Escherichia coli nudI (Nucleoside triphosphatase NudI)

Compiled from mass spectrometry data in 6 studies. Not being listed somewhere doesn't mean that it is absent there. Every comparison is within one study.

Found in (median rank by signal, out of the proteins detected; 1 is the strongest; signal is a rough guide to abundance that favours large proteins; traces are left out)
* cultured cells	no. 1600 of 2600 (5 studies, 1200 to 1800)

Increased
* tolC ybjP double deletion vs wild type, stationary phase [Escherichia coli BW25113 cells grown in Mueller Hinton broth, stationary phase]: 1.9-fold (n=3)

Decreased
* Resc4 expression vs natural metC expression [soluble fraction of E. coli delta metC cells grown in minimal medium to stationary phase]: 2.4-fold (n=3)